Primary metabolites in serum from healthy human adults

Serum from healthy adult volunteers with no acute or chronic medical conditions was profiled by untargeted gas chromatography–time-of-flight mass spectrometry after methoximation and silylation. The method covers small polar metabolites of primary metabolism, including sugars, amino acids, organic and fatty acids, purines and some diet- or environment-derived chemicals. These donors served as the reference group for a study of blood from people with multisystem traumatic injuries.

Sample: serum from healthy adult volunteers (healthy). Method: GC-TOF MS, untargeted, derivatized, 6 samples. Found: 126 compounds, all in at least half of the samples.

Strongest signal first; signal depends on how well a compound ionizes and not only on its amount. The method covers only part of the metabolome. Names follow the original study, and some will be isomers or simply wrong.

1. Urea
2. Alanine
3. Glucose
4. Lactic acid
5. Stearic acid
6. Valine
7. Pyroglutamic acid
8. Cholesterol
9. Proline
10. Isoleucine
11. Serine
12. Leucine
13. Tyrosine
14. Tryptophan
15. Glycine
16. Lysine
17. Ornithine
18. Phenylalanine
19. Glutamine
20. Glycerol
21. Palmitic acid
22. 2-Hydroxybutyric acid
23. Threonine
24. Uric acid
25. Citric acid
26. Pelargonic acid
27. N-Methylalanine
28. Phosphate
29. Glutamic acid
30. Ethanolamine
31. 3-Hydroxybutyric acid
32. myo-Inositol
33. Lauric acid
34. Mannose
35. Glyceric acid
36. 2-Ketoisocaproic acid
37. Aspartic acid
38. Histidine
39. trans-4-Hydroxyproline
40. Aminomalonic acid
41. Methionine sulfoxide
42. Methionine
43. Asparagine
44. Arachidonic acid
45. Heptadecanoic acid
46. alpha-Tocopherol
47. Taurine
48. Erythritol
49. Oleic acid
50. Arachidic acid
51. Creatinine
52. Mannitol
53. Fumaric acid
54. Linoleic acid
55. Parabanic acid
56. Succinic acid
57. 2-Hydroxyvaleric acid
58. Lyxitol
59. Citrulline
60. Ibuprofen
61. 3-Aminoisobutyric acid
62. Isothreonic acid
63. Threonic acid
64. Indole-3-acetic acid
65. Myristic acid
66. Indole-3-lactic acid
67. N-Acetylglutamic acid
68. Glycolic acid
69. Squalene
70. Hippuric acid
71. Pseudouridine
72. Pyruvic acid
73. MG 18:1
74. Hexuronic acid
75. Hypoxanthine
76. Capric acid
77. Adipic acid
78. Digitoxose
79. Behenic acid
80. beta-Alanine
81. Hexitol
82. Levoglucosan
83. Gamma-tocopherol
84. Cellobiose
85. 5-Methoxytryptamine
86. Montanic acid
87. Uridine
88. Maltose
89. Malic acid
90. Dodecanol
91. Ribose
92. Lignoceric acid
93. Threitol
94. Shikimic acid
95. Pyrrole-2-carboxylic acid
96. Cystine
97. Citramalic acid
98. Ribitol
99. Pipecolic acid
100. Xylitol
101. Ribonic acid
102. Acetaminophen
103. MG 16:0
104. Docosahexaenoic acid
105. N-Acetylglycine
106. UDP-glucuronic acid
107. Trehalose
108. Sucrose
109. 2-Oxoglutaric acid
110. 2,3-Dihydroxybutanoic acid
111. Palmitoleic acid
112. 2-Hydroxyglutaric acid
113. Salicylic acid
114. Xylulose
115. Inosine
116. N-Acetylhexosamine
117. Gluconic acid
118. Piperidone
119. Glycerol 3-galactoside
120. Naproxen
121. Gluconic acid lactone
122. N-Acetylmannosamine
123. Glycerol 3-phosphate
124. MG 18:0
125. Fucose
126. Gondoic acid

Urea, alanine, glucose and lactic acid lead the list, followed by stearic acid, valine, pyroglutamic acid and cholesterol. Over-the-counter drugs such as ibuprofen and acetaminophen are detected at low levels, reflecting what the donors had taken.